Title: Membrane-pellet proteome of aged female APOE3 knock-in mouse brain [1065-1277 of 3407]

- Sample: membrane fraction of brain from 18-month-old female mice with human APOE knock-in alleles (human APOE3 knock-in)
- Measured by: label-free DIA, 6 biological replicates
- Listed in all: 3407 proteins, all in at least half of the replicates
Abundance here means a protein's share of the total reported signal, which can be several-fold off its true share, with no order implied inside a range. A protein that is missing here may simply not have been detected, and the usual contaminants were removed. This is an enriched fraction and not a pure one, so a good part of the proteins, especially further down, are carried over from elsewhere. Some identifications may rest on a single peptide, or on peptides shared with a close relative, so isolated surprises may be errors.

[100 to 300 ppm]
Gene	Protein id	Name	Known location
Acsl1	P41216	Long-chain-fatty-acid--CoA ligase 1	mitochondrion and peroxisome
Actr3b	Q641P0	Actin-related protein 3B	cytoplasm and cytoskeleton
Aldh1l1	Q8R0Y6	Cytosolic 10-formyltetrahydrofolate dehydrogenase	cytoplasm and cytosol
Alg2	Q9DBE8	Alpha-1,3/1,6-mannosyltransferase ALG2	endoplasmic reticulum
Alyref	O08583	THO complex subunit 4	nucleus and cytoplasm
Ap3b2	Q9JME5	AP-3 complex subunit beta-2	cytoplasmic vesicle and clathrin-coated vesicle membrane
Arvcf	P98203	Splicing regulator ARVCF	cell junction and adherens junction
Atad1	Q9D5T0	Outer mitochondrial transmembrane helix translocase	mitochondrion and peroxisome
Ca4	Q64444	Carbonic anhydrase 4	cell membrane
Cacng2	O88602	Voltage-dependent calcium channel gamma-2 subunit	membrane and synapse
Cbr1	P48758	Carbonyl reductase [NADPH] 1	cytoplasm
Cd82	P40237	CD82 antigen	cell membrane and cytoplasmic vesicle
Clasp1	Q80TV8	CLIP-associating protein 1	cytoplasm and cytoskeleton
Coro1b	Q9WUM3	Coronin-1B	cytoplasm and cytoskeleton
Cpne5	Q8JZW4	Copine-5	perikaryon and cell projection
Ctnna1	P26231	Catenin alpha-1	cytoplasm and cytoskeleton
Cyb5r1	Q9DB73	NADH-cytochrome b5 reductase 1	membrane
Dclk2	Q6PGN3	Serine/threonine-protein kinase DCLK2	cytoplasm and cytoskeleton
Ddb1	Q3U1J4	DNA damage-binding protein 1	cytoplasm and nucleus
Dlg3	P70175	Disks large homolog 3	
Dnaja3	Q99M87	DnaJ homolog subfamily A member 3, mitochondrial	mitochondrion and cytoplasm
Dync1i1	O88485	Cytoplasmic dynein 1 intermediate chain 1	cytoplasm and chromosome
Dync1li1	Q8R1Q8	Cytoplasmic dynein 1 light intermediate chain 1	cytoplasm and chromosome
Eci1	P42125	Enoyl-CoA delta isomerase 1, mitochondrial	mitochondrion
Eif4b	Q8BGD9	Eukaryotic translation initiation factor 4B	
Eif5a	P63242	Eukaryotic translation initiation factor 5A-1	cytoplasm and nucleus
Ephb2	P54763	Ephrin type-B receptor 2	cell membrane and cell projection
Ermn	Q5EBJ4	Ermin	cytoplasm and cytoskeleton
Fkbp8	O35465	Peptidyl-prolyl cis-trans isomerase FKBP8	mitochondrion
Gabra1	P62812	Gamma-aminobutyric acid receptor subunit alpha-1	postsynaptic cell membrane and cell membrane
Gad1	P48318	Glutamate decarboxylase 1	
Gnat2	P50149	Guanine nucleotide-binding protein G(t) subunit alpha-2	cell projection and cilium
Gripap1	Q8VD04	GRIP1-associated protein 1	early endosome membrane and recycling endosome membrane
Gstm5	P48774	Glutathione S-transferase Mu 5	cytoplasm
Hnrnpab	Q99020	Heterogeneous nuclear ribonucleoprotein A/B	nucleus and cytoplasm
Homer3	Q99JP6	Homer protein homolog 3	cytoplasm and postsynaptic density
Hsd17b8	P50171	(3R)-3-hydroxyacyl-CoA dehydrogenase	mitochondrion
Htra1	Q9R118	Serine protease HTRA1	cell membrane and secreted
Iars2	Q8BIJ6	Isoleucine--tRNA ligase, mitochondrial	mitochondrion
Lrrc57	Q9D1G5	Leucine-rich repeat-containing protein 57	membrane
Mark2	Q05512	Serine/threonine-protein kinase MARK2	cell membrane and lateral cell membrane
Mtarc2	Q922Q1	Mitochondrial amidoxime reducing component 2	mitochondrion and peroxisome
Mthfd1	Q922D8	C-1-tetrahydrofolate synthase, cytoplasmic	cytoplasm
Mthfd1l	Q3V3R1	Monofunctional C1-tetrahydrofolate synthase, mitochondrial	mitochondrion
Npepps	Q11011	Puromycin-sensitive aminopeptidase	cytoplasm and cytosol
Nrcam	Q810U4	Neuronal cell adhesion molecule	cell membrane and cell projection
Nrxn1	Q9CS84	Neurexin-1	presynaptic cell membrane
Ociad2	Q9D8W7	OCIA domain-containing protein 2	endosome and mitochondrion
Ola1	Q9CZ30	Obg-like ATPase 1	cytoplasm and nucleus
Pacs1	Q8K212	Phosphofurin acidic cluster sorting protein 1	Golgi
Pafah1b1	P63005	Platelet-activating factor acetylhydrolase IB subunit beta	cytoplasm and cytoskeleton
Phactr1	Q2M3X8	Phosphatase and actin regulator 1	cytoplasm and synapse
Pip4k2b	Q80XI4	Phosphatidylinositol 5-phosphate 4-kinase type-2 beta	endoplasmic reticulum and cell membrane
Pld3	O35405	5'-3' exonuclease PLD3	endoplasmic reticulum and lysosome
Plppr4	Q7TME0	Phospholipid phosphatase-related protein type 4	postsynaptic density membrane
Ppid	Q9CR16	Peptidyl-prolyl cis-trans isomerase D	cytoplasm and nucleus
Ppp1r7	Q3UM45	Protein phosphatase 1 regulatory subunit 7	nucleus
Prkcsh	O08795	Glucosidase 2 subunit beta	endoplasmic reticulum
Prnp	P04925	Major prion protein	cell membrane and Golgi
Prpf8	Q99PV0	Pre-mRNA-processing-splicing factor 8	nucleus
Psmb2	Q9R1P3	Proteasome subunit beta type-2	cytoplasm and nucleus
Ptgds	O09114	Prostaglandin-H2 D-isomerase	rough endoplasmic reticulum and nucleus
Q8C3W1	Q8C3W1	Uncharacterized protein C1orf198 homolog	cytoplasm
Rab23	P35288	Ras-related protein Rab-23	cell membrane and cytoplasm
Rhoq	Q8R527	Rho-related GTP-binding protein RhoQ	cytoplasm and cell membrane
Rims1	Q99NE5	Regulating synaptic membrane exocytosis protein 1	cell membrane and synapse
Rock2	P70336	Rho-associated protein kinase 2	cytoplasm and cell membrane
Rpl18a	P62717	Large ribosomal subunit protein eL20	cytoplasm
Rpl38	Q9JJI8	Large ribosomal subunit protein eL38	cytoplasm
Rps3a	P97351	Small ribosomal subunit protein eS1	cytoplasm and nucleus
S1pr1	O08530	Sphingosine 1-phosphate receptor 1	cell membrane and endosome
Sar1a	P36536	Small COPII coat GTPase SAR1A	endoplasmic reticulum and Golgi
Scg2	Q03517	Secretogranin-2	secreted
Shisa4	Q8CA71	Protein shisa-4	membrane
Skt	A2AQ25	Sickle tail protein	cytoplasm and cytoskeleton
Slc25a1	Q8JZU2	Tricarboxylate transport protein, mitochondrial	mitochondrion
Slc27a4	Q91VE0	Long-chain fatty acid transport protein 4	endoplasmic reticulum
Snd1	Q78PY7	Staphylococcal nuclease domain-containing protein 1	cytoplasm and nucleus
Snrpd1	P62315	Small nuclear ribonucleoprotein Sm D1	cytoplasm and cytosol
Snrpd2	P62317	Small nuclear ribonucleoprotein Sm D2	cytoplasm and cytosol
Sntb1	Q99L88	Beta-1-syntrophin	cell membrane and sarcolemma
Snx27	Q3UHD6	Sorting nexin-27	early endosome membrane and cytoplasm
Sorbs1	Q62417	Sorbin and SH3 domain-containing protein 1	cell junction and adherens junction
Sorbs2	Q3UTJ2	Sorbin and SH3 domain-containing protein 2	cytoplasm and perinuclear region
Strn	O55106	Striatin	cytoplasm and membrane
Stxbp2	Q64324	Syntaxin-binding protein 2	
Them4	Q3UUI3	Acyl-coenzyme A thioesterase THEM4	cell membrane and cell projection
Tmed9	Q99KF1	Transmembrane emp24 domain-containing protein 9	endoplasmic reticulum and Golgi
Tmem14c	Q9CQN6	Transmembrane protein 14C	mitochondrion
Tmem35a	Q9D328	Novel acetylcholine receptor chaperone	peroxisome and cytoplasmic vesicle
Trim2	Q9ESN6	Tripartite motif-containing protein 2	cytoplasm
Tst	P52196	Thiosulfate sulfurtransferase	mitochondrion
Vma21	Q78T54	Vacuolar ATPase assembly integral membrane protein Vma21	endoplasmic reticulum and cytoplasmic vesicle
Wdr37	Q8CBE3	WD repeat-containing protein 37	cytoplasm and nucleus
Wfs1	P56695	Wolframin	endoplasmic reticulum and cytoplasmic vesicle

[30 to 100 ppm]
Gene name	Accession	Protein name	Known location
Abcd3	P55096	ATP-binding cassette sub-family D member 3	peroxisome
Acad9	Q8JZN5	Complex I assembly factor ACAD9, mitochondrial	mitochondrion
Acan	Q61282	Aggrecan core protein	secreted and extracellular space
Acot13	Q9CQR4	Acyl-coenzyme A thioesterase 13	cytoplasm and cytosol
Agpat4	Q8K4X7	1-acyl-sn-glycerol-3-phosphate acyltransferase delta	endoplasmic reticulum
Ahcyl2	Q68FL4	Putative adenosylhomocysteinase 3	cytoplasm and microsome
Ahsa1	Q8BK64	Activator of 90 kDa heat shock protein ATPase homolog 1	cytoplasm and cytosol
Ajm1	A2AJA9	Apical junction component 1 homolog	apical cell membrane and cell projection
Akr1b1	P45376	Aldo-keto reductase family 1 member B1	cytoplasm
Aldh18a1	Q9Z110	Delta-1-pyrroline-5-carboxylate synthase	mitochondrion
Aldh3b1	Q80VQ0	Aldehyde dehydrogenase family 3 member B1	cell membrane
Anxa2	P07356	Annexin A2	secreted and extracellular space
Arhgef7	Q9ES28	Rho guanine nucleotide exchange factor 7	cell junction and focal adhesion
Arrb1	Q8BWG8	Beta-arrestin-1	cytoplasm and nucleus
Aspa	Q8R3P0	Aspartoacylase	cytoplasm and nucleus
Atp5f1e	P56382	ATP synthase F(1) complex subunit epsilon, mitochondrial	mitochondrion
Brsk1	Q5RJI5	Serine/threonine-protein kinase BRSK1	cytoplasm and nucleus
Btbd17	Q9DB72	BTB/POZ domain-containing protein 17	secreted
Camk1d	Q8BW96	Calcium/calmodulin-dependent protein kinase type 1D	cytoplasm and nucleus
Cap1	P40124	Adenylyl cyclase-associated protein 1	cell membrane
Chmp3	Q9CQ10	Charged multivesicular body protein 3	cytoplasm and cytosol
Chmp4b	Q9D8B3	Charged multivesicular body protein 4b	cytoplasm and cytosol
Chp1	P61022	Calcineurin B homologous protein 1	nucleus and cytoplasm
Cmtm5	Q9D6G9	CKLF-like MARVEL transmembrane domain-containing protein 5	membrane
Copb1	Q9JIF7	Coatomer subunit beta	cytoplasm and Golgi
Cox7c	P17665	Cytochrome c oxidase subunit 7C, mitochondrial	mitochondrion
Cpm	Q80V42	Carboxypeptidase M	cell membrane
Cpne4	Q8BLR2	Copine-4	
Crym	O54983	Ketimine reductase mu-crystallin	cytoplasm
Csnk2a1	Q60737	Casein kinase II subunit alpha	nucleus
Cyfip1	Q7TMB8	Cytoplasmic FMR1-interacting protein 1	cytoplasm and perinuclear region
Ddx1	Q91VR5	ATP-dependent RNA helicase DDX1	nucleus and cytoplasm
Des	P31001	Desmin	cytoplasm and myofibril
Diras2	Q5PR73	GTP-binding protein Di-Ras2	cell membrane
Dnaja2	Q9QYJ0	DnaJ homolog subfamily A member 2	membrane
Dnajc11	Q5U458	DnaJ homolog subfamily C member 11	mitochondrion
Efr3b	Q6ZQ18	Protein EFR3 homolog B	cell membrane and cytoplasm
Fabp3	P11404	Fatty acid-binding protein, heart	cytoplasm
Fam171a2	A2A699	Protein FAM171A2	membrane
Fam177a1	Q8BR63	Protein FAM177A1	
Fbl	P35550	rRNA 2'-O-methyltransferase fibrillarin	nucleus and nucleolus
Fyn	P39688	Tyrosine-protein kinase Fyn	cytoplasm and nucleus
Gabbr1	Q9WV18	Gamma-aminobutyric acid type B receptor subunit 1	cell membrane and postsynaptic cell membrane
Gabrb1	P50571	Gamma-aminobutyric acid receptor subunit beta-1	postsynaptic cell membrane and cell membrane
Gas7	Q60780	Growth arrest-specific protein 7	cytoplasm
Gk2	Q9WU65	Glycerol kinase 2	mitochondrion and cytoplasm
Glg1	Q61543	Golgi apparatus protein 1	cell membrane and Golgi
Gnb5	P62881	Guanine nucleotide-binding protein subunit beta-5	membrane
Gng12	Q9DAS9	Guanine nucleotide-binding protein G(I)/G(S)/G(O) subunit gamma-12	cell membrane
Gng4	P50153	Guanine nucleotide-binding protein G(I)/G(S)/G(O) subunit gamma-4	cell membrane
Gpd1	P13707	Glycerol-3-phosphate dehydrogenase [NAD(+)], cytoplasmic	cytoplasm
Gpd1l	Q3ULJ0	Glycerol-3-phosphate dehydrogenase 1-like protein	cytoplasm
Gsk3b	Q9WV60	Glycogen synthase kinase-3 beta	cytoplasm and nucleus
Gsn	P13020	Gelsolin	cytoplasm and cytoskeleton
Hacd3	Q8K2C9	Very-long-chain (3R)-3-hydroxyacyl-CoA dehydratase 3	endoplasmic reticulum
Hexb	P20060	Beta-hexosaminidase subunit beta	lysosome and cytoplasmic vesicle
Hibch	Q8QZS1	3-hydroxyisobutyryl-CoA hydrolase, mitochondrial	mitochondrion
Hkdc1	Q91W97	Hexokinase HKDC1	cytoplasm and mitochondrion
Hprt1	P00493	Hypoxanthine-guanine phosphoribosyltransferase	cytoplasm
Idh1	O88844	Isocitrate dehydrogenase [NADP] cytoplasmic	cytoplasm and cytosol
Itpka	Q8R071	Inositol-trisphosphate 3-kinase A	cytoplasm and cytoskeleton
Jam3	Q9D8B7	Junctional adhesion molecule C	cell membrane and cell junction
Kalrn	A2CG49	Kalirin	cytoplasm and cytoskeleton
Kbtbd11	Q8BNW9	Kelch repeat and BTB domain-containing protein 11	
Mapk3	Q63844	Mitogen-activated protein kinase 3	cytoplasm and nucleus
Me3	Q8BMF3	NADP-dependent malic enzyme, mitochondrial	mitochondrion
Mfn2	Q80U63	Mitofusin-2	mitochondrion
Micos13	Q8R404	MICOS complex subunit MIC13	mitochondrion
Mpdu1	Q9R0Q9	Mannose-P-dolichol utilization defect 1 protein	membrane
Mtmr1	Q9Z2C4	Phosphatidylinositol-3-phosphate phosphatase MTMR1	cell membrane and cytoplasm
Ncl	P09405	Nucleolin	nucleus and nucleolus
Nfu1	Q9QZ23	NFU1 iron-sulfur cluster scaffold homolog, mitochondrial	mitochondrion and cytoplasm
Nop58	Q6DFW4	Nucleolar protein 58	nucleus and nucleolus
Nrxn2	E9Q7X7	Neurexin-2	presynaptic cell membrane
Osbpl8	B9EJ86	Oxysterol-binding protein-related protein 8	endoplasmic reticulum and nucleus
P4hb	P09103	Protein disulfide-isomerase	endoplasmic reticulum and melanosome
Pbp2	Q8VIN1	Phosphatidylethanolamine-binding protein 2	cytoplasm
Pcyox1	Q9CQF9	Prenylcysteine oxidase 1	lysosome
Ppa2	Q91VM9	Inorganic pyrophosphatase 2, mitochondrial	mitochondrion
Prkar1b	P12849	cAMP-dependent protein kinase type I-beta regulatory subunit	cell membrane
Prodh	Q9WU79	Proline dehydrogenase 1, mitochondrial	mitochondrion
Prps1	Q9D7G0	Ribose-phosphate pyrophosphokinase 1	
Psap	Q61207	Prosaposin	secreted and lysosome
Rab9b	Q8BHH2	Ras-related protein Rab-9B	cell membrane and cytoplasmic vesicle
Rbbp4	Q60972	Histone-binding protein RBBP4	nucleus and chromosome
Rbm39	Q8VH51	RNA-binding protein 39	nucleus
Reep2	Q8VCD6	Receptor expression-enhancing protein 2	membrane
Rpl21	O09167	Large ribosomal subunit protein eL21	cytoplasm and cytosol
Rpl26	P61255	Large ribosomal subunit protein uL24	cytoplasm
Rpl31	P62900	Large ribosomal subunit protein eL31	cytoplasm
Rps17	P63276	Small ribosomal subunit protein eS17	cytoplasm and nucleus
Rps23	P62267	Small ribosomal subunit protein uS12	cytoplasm and cytosol
Rtcb	Q99LF4	RNA-splicing ligase RtcB homolog	nucleus and cytoplasm
Sars1	P26638	Serine--tRNA ligase, cytoplasmic	cytoplasm and nucleus
Sbf1	Q6ZPE2	Myotubularin-related protein 5	cytoplasm and perinuclear region
Scn1a	A2APX8	Sodium channel protein type 1 subunit alpha	cell membrane
Scn2b	Q56A07	Sodium channel regulatory subunit beta-2	cell membrane and cell projection
Sh3bgrl2	Q8BG73	SH3 domain-binding glutamic acid-rich-like protein 2	nucleus
Sh3glb1	Q9JK48	Endophilin-B1	cytoplasm and Golgi
Slc25a25	A2ASZ8	Mitochondrial adenyl nucleotide antiporter SLC25A25	mitochondrion
Slc25a46	Q9CQS4	Mitochondrial outer membrane protein SLC25A46	mitochondrion
Slc25a51	Q5HZI9	Mitochondrial nicotinamide adenine dinucleotide transporter SLC25A51	mitochondrion
Slc44a2	Q8BY89	Choline transporter-like protein 2	cell membrane and mitochondrion
Snrpa1	P57784	U2 small nuclear ribonucleoprotein A'	nucleus
Snu13	Q9D0T1	NHP2-like protein 1	nucleus and nucleolus
Stxbp6	Q8R3T5	Syntaxin-binding protein 6	cytoplasm and membrane
Synj2bp	Q9D6K5	Synaptojanin-2-binding protein	mitochondrion and cytoplasm
Tmem126a	Q9D8Y1	Transmembrane protein 126A	mitochondrion
Tmem160	Q9D938	Transmembrane protein 160	mitochondrion
Tomm40	Q9QYA2	Mitochondrial import receptor subunit TOM40 homolog	mitochondrion
Tpd52l1	O54818	Tumor protein D53	
Tpd52l2	Q9CYZ2	Tumor protein D54	
Trim3	Q9R1R2	Tripartite motif-containing protein 3	cytoplasm and early endosome
Ttn	A2ASS6	Titin	cytoplasm and nucleus
U2af2	P26369	Splicing factor U2AF 65 kDa subunit	nucleus
Usp46	P62069	Ubiquitin carboxyl-terminal hydrolase 46	cytoplasm
Vps45	P97390	Vacuolar protein sorting-associated protein 45	Golgi and endosome membrane
Zfr	O88532	Zinc finger RNA-binding protein	nucleus and cytoplasm